Proteome of Arabidopsis thaliana gun1 clpc1 double mutant seedlings compared with wild type (rows 1–170 of 680)

Whole seedlings of an Arabidopsis thaliana Col-0 double mutant lacking both GUN1 and ClpC1 were compared with wild-type seedlings. GUN1 is a chloroplast pentatricopeptide-repeat protein required for plastid-to-nucleus retrograde signalling, and ClpC1 is the stromal chaperone that delivers substrates to the Clp protease and assists chloroplast protein import. The double mutant grows slowly, so it was harvested at 20 days instead of 11 to match the developmental stage of the wild type.

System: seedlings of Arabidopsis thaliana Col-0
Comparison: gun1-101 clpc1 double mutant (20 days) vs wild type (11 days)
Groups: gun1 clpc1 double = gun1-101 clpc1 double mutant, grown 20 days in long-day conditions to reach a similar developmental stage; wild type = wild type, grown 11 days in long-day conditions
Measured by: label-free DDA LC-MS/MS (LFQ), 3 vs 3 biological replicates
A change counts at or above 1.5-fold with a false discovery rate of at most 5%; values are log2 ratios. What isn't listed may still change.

Of 3099 proteins compared, 300 were higher and 380 lower in “gun1 clpc1 double” than in “wild type”.

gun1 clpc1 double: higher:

| id | protein name | log2 fold change | q |
| --- | --- | --- | --- |
| HSP90-1 | Heat shock protein 90-1 | +5.6 | 5e-05 |
| RH39 | DEAD-box ATP-dependent RNA helicase 39 | +3.9 | 0.0001 |
| BAM9 | Inactive beta-amylase 9 | +3.8 | 0.006 |
| At2g20020 | CRS2-associated factor 1, chloroplastic | +3.7 | 0.0002 |
| At3g18390 | CRS1 / YhbY (CRM) domain-containing protein | +3.4 | 0.0001 |
| At3g59040 | Pentatricopeptide repeat-containing protein At3g59040 | +3.4 | 0.004 |
| RH50 | DEAD-box ATP-dependent RNA helicase 50 | +3.4 | 0.007 |
| OMR1 | Threonine dehydratase biosynthetic, chloroplastic | +3.3 | 0.006 |
| At1g27020 | unknown protein | +3.3 | 0.0009 |
| HSP70-4 | Heat shock 70 kDa protein 4 | +3.2 | 2e-05 |
| AT2G39670 | Radical SAM superfamily protein | +3.1 | 2e-05 |
| SVR1 | Putative ribosomal large subunit pseudouridine synthase SVR1, chloroplastic | +3.1 | 0.0003 |
| RH47 | DEAD-box ATP-dependent RNA helicase 47, mitochondrial | +2.8 | 0.001 |
| OBGL | GTP-binding protein OBGC, chloroplastic | +2.7 | 0.0005 |
| RNC1 | Ribonuclease III domain-containing protein RNC1, chloroplastic | +2.6 | 0.008 |
| DXS | 1-deoxy-D-xylulose-5-phosphate synthase, chloroplastic | +2.4 | 0.02 |
| PUMPKIN | Uridylate kinase PUMPKIN, chloroplastic | +2.4 | 0.005 |
| AK2 | Aspartokinase 2, chloroplastic | +2.3 | 0.0004 |
| ABCF5 | ABC transporter F family member 5 | +2.3 | 0.02 |
| CLPC2 | Chaperone protein ClpC2, chloroplastic | +2.2 | 3e-05 |
| PRS1 | Ribose-phosphate pyrophosphokinase 1, chloroplastic | +2.2 | 0.001 |
| NOA1 | NO-associated protein 1, chloroplastic/mitochondrial | +2.2 | 0.01 |
| SOT12 | Cytosolic sulfotransferase 12 | +2.1 | 0.0001 |
| ASN1 | Asparagine synthetase [glutamine-hydrolyzing] 1 | +2.1 | 0.006 |
| AT4G39040.1 | RNA-binding CRS1 / YhbY (CRM) domain protein | +2.1 | 4e-05 |
| RH26 | DEAD-box ATP-dependent RNA helicase 26 | +2.1 | 0.0002 |
| FIB2 | rRNA 2'-O-methyltransferase fibrillarin 2 | +2.1 | 0.01 |
| RH3 | DEAD-box ATP-dependent RNA helicase 3, chloroplastic | +2.0 | 6e-05 |
| ARC6 | Protein ACCUMULATION AND REPLICATION OF CHLOROPLASTS 6, chloroplastic | +2.0 | 0.02 |
| OSB2 | Protein OSB2, chloroplastic | +2.0 | 0.002 |
| G6PD2 | Glucose-6-phosphate 1-dehydrogenase 2, chloroplastic | +2.0 | 0.0007 |
| rsgA | Small ribosomal subunit biogenesis GTPase RsgA 1, mitochondrial | +1.9 | 0.009 |
| AATP2 | ADP,ATP carrier protein 2, chloroplastic | +1.9 | 0.0001 |
| DHS1 | Phospho-2-dehydro-3-deoxyheptonate aldolase 1, chloroplastic | +1.9 | 4e-05 |
| CHLH | Magnesium-chelatase subunit ChlH, chloroplastic | +1.9 | 0.0005 |
| GAPCP1/GAPCP2 | Glyceraldehyde-3-phosphate dehydrogenase GAPCP1, chloroplastic | +1.8 | 0.0009 |
| At1g22410 | Class-II DAHP synthetase family protein | +1.8 | 0.0004 |
| At4g37920 | Uncharacterized protein At4g37920 | +1.8 | 0.004 |
| AT5G26280 | TRAF-like family protein | +1.8 | 0.003 |
| MRL7L | Thioredoxin-like fold domain-containing protein MRL7L, chloroplastic | +1.8 | 0.005 |
| At5g12110 | Elongation factor 1-beta 1 | +1.7 | 0.04 |
| CRRSP55 | Cysteine-rich repeat secretory protein 55 | +1.7 | 0.003 |
| RFS2 | Probable galactinol--sucrose galactosyltransferase 2 | +1.7 | 0.008 |
| CPN60B2 | Chaperonin 60 subunit beta 2, chloroplastic | +1.7 | 2e-05 |
| BCA1 | Beta carbonic anhydrase 1, chloroplastic | +1.7 | 0.005 |
| AT4G22517 | Bifunctional inhibitor/lipid-transfer protein/seed storage 2S albumin superfamily protein | +1.7 | 0.003 |
| RFS6 | Probable galactinol--sucrose galactosyltransferase 6 | +1.6 | 8e-05 |
| CM1 | Chorismate mutase 1, chloroplastic | +1.6 | 0.01 |
| AT3G12080 | GTP-binding family protein | +1.6 | 0.0005 |
| EXL4 | Protein EXORDIUM-like 4 | +1.6 | 0.003 |
| AT4G33110 | S-adenosyl-L-methionine-dependent methyltransferases superfamily protein | +1.5 | 0.04 |
| CS26 | S-sulfo-L-cysteine synthase (O-acetyl-L-serine-dependent), chloroplastic | +1.5 | 0.003 |
| SVR3 | Putative elongation factor TypA-like SVR3, chloroplastic | +1.5 | 8e-05 |
| THIC | Phosphomethylpyrimidine synthase, chloroplastic | +1.5 | 0.0004 |
| At4g26370 | antitermination NusB domain-containing protein | +1.4 | 0.01 |
| GLU2 | Ferredoxin-dependent glutamate synthase 2, chloroplastic | +1.4 | 0.005 |
| AHASS1 | Acetolactate synthase small subunit 1, chloroplastic | +1.4 | 4e-05 |
| LTP6 | Non-specific lipid-transfer protein 6 | +1.4 | 0.001 |

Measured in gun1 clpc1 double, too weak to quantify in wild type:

| gene | protein name | replicates detected |
| --- | --- | --- |
| At1g75040 | Pathogenesis-related protein 5 | 3/3 |
| HSP70-2/HSP70-18 | Heat shock 70 kDa protein 2 | 3/3 |
| CCT6B | T-complex protein 1 subunit zeta 2 | 3/3 |
| AT3G13740.1 | Ribonuclease III family protein | 3/3 |
| HOP3 | Hsp70-Hsp90 organizing protein 3 | 3/3 |
| CLPB1 | Chaperone protein ClpB1 | 3/3 |
| At2g44870 | unknown protein | 3/3 |
| PRORP1 | Proteinaceous RNase P 1, chloroplastic/mitochondrial | 3/3 |
| At1g08570 | Thioredoxin-like 1-1, chloroplastic | 3/3 |
| EX2 | Protein EXECUTER 2, chloroplastic | 3/3 |
| At4g22470 | protease inhibitor/seed storage/lipid transfer protein (LTP) family protein | 3/3 |
| SGT1A | Protein SGT1 homolog A | 3/3 |
| RECA | DNA repair protein recA homolog 1, chloroplastic | 3/3 |
| HISN7 | Bifunctional phosphatase IMPL2, chloroplastic | 3/3 |
| LWD2/LWD1 | WD repeat-containing protein LWD2 | 3/3 |
| HSP23.5 | 23.5 kDa heat shock protein, mitochondrial | 3/3 |
| At3g46280 | protein kinase-related | 3/3 |
| At1g50920 | Nucleolar GTP-binding protein 1 | 3/3 |
| APL3/At2g21590 | Glucose-1-phosphate adenylyltransferase large subunit 3, chloroplastic | 3/3 |
| MUR1 | GDP-mannose 4,6 dehydratase 2 | 3/3 |
| PER69 | Peroxidase 69 | 3/3 |
| CCS | Copper chaperone for superoxide dismutase, chloroplastic/cytosolic | 3/3 |
| At3g04760 | Pentatricopeptide repeat-containing protein At3g04760, chloroplastic | 3/3 |
| At1g48650 | DExH-box ATP-dependent RNA helicase DExH3 | 3/3 |
| ATR1 | NADPH--cytochrome P450 reductase 1 | 3/3 |
| CPK9 | Calcium-dependent protein kinase 9 | 3/3 |
| At5g02590 | Tetratricopeptide repeat (TPR)-like superfamily protein | 3/3 |
| STR8 | Rhodanese-like domain-containing protein 8, chloroplastic | 3/3 |
| APK2 | Adenylyl-sulfate kinase 2, chloroplastic | 3/3 |
| MSI2 | WD-40 repeat-containing protein MSI2 | 3/3 |
| AT2G44525 | Protein of unknown function (DUF498/DUF598) | 3/3 |
| ADT3 | Arogenate dehydratase 3, chloroplastic | 3/3 |
| MCCB | Methylcrotonoyl-CoA carboxylase beta chain, mitochondrial | 3/3 |
| AT4G33360 | NAD(P)-binding Rossmann-fold superfamily protein | 3/3 |
| At5g51220 | ubiquinol-cytochrome C chaperone family protein | 3/3 |
| At3g17800 | UV-B-induced protein At3g17800, chloroplastic | 3/3 |
| PIRL9 | Plant intracellular Ras-group-related LRR protein 9 | 3/3 |
| AT5G43400.1 | Uncharacterised conserved protein UCP015417, vWA | 3/3 |
| CHI-B | Basic endochitinase B | 3/3 |
| BHP | Serine/threonine-protein kinase 12 | 3/3 |
| HSP70-8 | Heat shock 70 kDa protein 8 | 3/3 |
| At5g43450 | 1-aminocyclopropane-1-carboxylate oxidase homolog 10 | 3/3 |
| EAAC | Probable envelope ADP,ATP carrier protein, chloroplastic | 3/3 |
| At5g66420 | AT5g66420/K1F13_7 | 3/3 |
| HSP17.6B | 17.6 kDa class I heat shock protein 2 | 3/3 |
| LAP3 | Leucine aminopeptidase 3, chloroplastic | 3/3 |
| ARC5 | Dynamin-like protein ARC5 | 3/3 |
| At1g30680 | Twinkle homolog protein, chloroplastic/mitochondrial | 3/3 |
| DGP3 | DAR GTPase 3, chloroplastic | 3/3 |
| HSP17.8/HSP17.6A | 17.8 kDa class I heat shock protein | 3/3 |
| At2g34357 | ARM repeat superfamily protein | 3/3 |
| CFM3A | CRM-domain containing factor CFM3A, chloroplastic/mitochondrial | 3/3 |
| AT2G20560 | DNAJ heat shock family protein | 3/3 |
| THA8 | Protein THYLAKOID ASSEMBLY 8, chloroplastic | 3/3 |

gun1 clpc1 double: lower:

| gene or accession | protein | log2 fold change | q |
| --- | --- | --- | --- |
| CRR7 | Protein CHLORORESPIRATORY REDUCTION 7, chloroplastic | -4.9 | 9e-05 |
| CLPC1 | Chaperone protein ClpC1, chloroplastic | -4.7 | 2e-07 |
| ndhA | NAD(P)H-quinone oxidoreductase subunit 1, chloroplastic | -3.9 | 2e-05 |
| AT4G21445.1 | unknown protein | -3.6 | 0.0002 |
| PNSB4 | Photosynthetic NDH subunit of subcomplex B 4, chloroplastic | -3.3 | 0.0008 |
| AT5G37360.1 | unknown protein | -3.3 | 5e-05 |
| ndhK | NAD(P)H-quinone oxidoreductase subunit K, chloroplastic | -3.3 | 0.0003 |
| PNSL1 | Photosynthetic NDH subunit of lumenal location 1, chloroplastic | -3.1 | 0.0002 |
| NEET | CDGSH iron-sulfur domain-containing protein NEET | -3.1 | 0.0003 |
| RPA2A | Replication protein A 32 kDa subunit A | -3.0 | 0.002 |
| AT2G34430.1 | light-harvesting chlorophyll-protein complex II subunit B1 | -2.9 | 1e-05 |
| PNSL4 | Photosynthetic NDH subunit of lumenal location 4, chloroplastic | -2.9 | 8e-05 |
| PNSL3 | Photosynthetic NDH subunit of lumenal location 3, chloroplastic | -2.9 | 0.0001 |
| psaC | Photosystem I iron-sulfur center | -2.8 | 3e-05 |
| PDE338 | Protein PIGMENT DEFECTIVE 338, chloroplastic | -2.7 | 0.0005 |
| At2g44230 | Plant protein of unknown function (DUF946) | -2.7 | 0.0002 |
| PLGG1 | Plastidal glycolate/glycerate translocator 1, chloroplastic | -2.7 | 5e-05 |
| SUC2 | Sucrose transport protein SUC2 | -2.6 | 0.004 |
| PSBQ2 | Oxygen-evolving enhancer protein 3-2, chloroplastic | -2.6 | 5e-06 |
| At5g42765 | INVOLVED IN: biological_process unknown | -2.6 | 0.0003 |
| psaA | Photosystem I P700 chlorophyll a apoprotein A1 | -2.5 | 5e-06 |
| PSAF | Photosystem I reaction center subunit III, chloroplastic | -2.5 | 3e-05 |
| DHFS | Dihydrofolate synthetase | -2.5 | 0.006 |
| psbB | Photosystem II CP47 reaction center protein | -2.5 | 9e-06 |
| AT4G28706 | pfkB-like carbohydrate kinase family protein | -2.5 | 0.01 |
| ndhF | NAD(P)H-quinone oxidoreductase subunit 5, chloroplastic | -2.4 | 3e-05 |
| ndhU | NAD(P)H-quinone oxidoreductase subunit U, chloroplastic | -2.4 | 3e-05 |
| psaB | Photosystem I P700 chlorophyll a apoprotein A2 | -2.4 | 2e-05 |
| psbD | Photosystem II D2 protein | -2.4 | 9e-06 |
| psbA | Photosystem II protein D1 | -2.4 | 5e-06 |
| psbC | Photosystem II CP43 reaction center protein | -2.3 | 5e-06 |
| AT1G72640 | NAD(P)-binding Rossmann-fold superfamily protein | -2.3 | 0.0006 |
| PGR5 | Protein PROTON GRADIENT REGULATION 5, chloroplastic | -2.3 | 0.0002 |
| LHCA3 | Photosystem I chlorophyll a/b-binding protein 3-1, chloroplastic | -2.3 | 1e-05 |
| PSAN | Photosystem I reaction center subunit N, chloroplastic | -2.3 | 9e-06 |
| psbE | Cytochrome b559 subunit alpha | -2.3 | 3e-05 |
| PPD3 | PsbP domain-containing protein 3, chloroplastic | -2.2 | 0.009 |
| PSAL | Photosystem I reaction center subunit XI, chloroplastic | -2.2 | 9e-06 |
| rbcL | Ribulose bisphosphate carboxylase large chain | -2.2 | 3e-05 |
| PSBR | Photosystem II 10 kDa polypeptide, chloroplastic | -2.2 | 3e-05 |
| psaD1/PSAD2 | Photosystem I reaction center subunit II-1, chloroplastic | -2.2 | 1e-05 |
| NUP205 | Nuclear pore complex protein NUP205 | -2.2 | 0.001 |
| RBCS-2B/RBCS-3B | Ribulose bisphosphate carboxylase small subunit 2B, chloroplastic | -2.1 | 4e-05 |
| At3g09580 | FAD/NAD(P)-binding oxidoreductase family protein | -2.1 | 0.0001 |
| PSAK | Photosystem I reaction center subunit psaK, chloroplastic | -2.1 | 0.0004 |
| STR10 | Rhodanese-like domain-containing protein 10 | -2.1 | 0.0003 |
| At5g64090 | FUNCTIONS IN: molecular_function unknown | -2.1 | 0.0009 |
| At5g02160 | unknown protein | -2.1 | 5e-05 |
| At1g70820 | phosphoglucomutase, putative / glucose phosphomutase, putative | -2.1 | 0.003 |
| PSBP1 | Oxygen-evolving enhancer protein 2-1, chloroplastic | -2.1 | 9e-05 |
| BGAL6 | Beta-galactosidase 6 | -2.1 | 0.003 |
| LHCB4.2 | Chlorophyll a-b binding protein CP29.2, chloroplastic | -2.1 | 3e-05 |
| PSAH1/PSAH2 | Photosystem I reaction center subunit VI-1, chloroplastic | -2.1 | 0.002 |
| AT4G31530 | NAD(P)-binding Rossmann-fold superfamily protein | -2.1 | 0.001 |
| PPL1 | PsbP-like protein 1, chloroplastic | -2.1 | 0.0002 |
| LHCB3 | Chlorophyll a-b binding protein 3, chloroplastic | -2.1 | 4e-05 |
| At4g24930 | Thylakoid lumenal 17.9 kDa protein, chloroplastic | -2.1 | 0.0005 |
| PSAG | Photosystem I reaction center subunit V, chloroplastic | -2.1 | 5e-06 |

A cytosolic heat-shock response is prominent: HSP90-1 and HSP70-4 rise sharply, and HSP70-2, HSP70-8, ClpB1, HOP3 and SGT1A are detected consistently in the double mutant but not in the wild type. Plastid-encoded photosystem core proteins and many subunits of the chloroplast NDH complex, together with its assembly factor CRR7, are strongly reduced. The double mutant was nine days older than the wild type, so part of the change may reflect age rather than genotype.